**Rybp, RING1 and YY1-binding protein in Rattus norvegicus [F1M771]**

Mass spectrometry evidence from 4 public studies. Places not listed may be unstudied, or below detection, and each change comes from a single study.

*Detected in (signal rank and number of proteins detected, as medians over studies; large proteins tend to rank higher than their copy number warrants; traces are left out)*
heart primordium [no. 2700 of 7200 (1 study)]
INS-1 cells [no. 2500 of 5000 (1 study)]
primitive heart tube [no. 3100 of 7100 (1 study)]
spermatocytes [no. 2500 of 4300 (1 study)]
spermatids [no. 2800 of 4200 (1 study)]

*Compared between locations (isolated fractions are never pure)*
defect callus with scaffold vs contralateral bone, diabetic rats, 21 days [femoral bone tissue of rats]: 2.3-fold higher (n=4)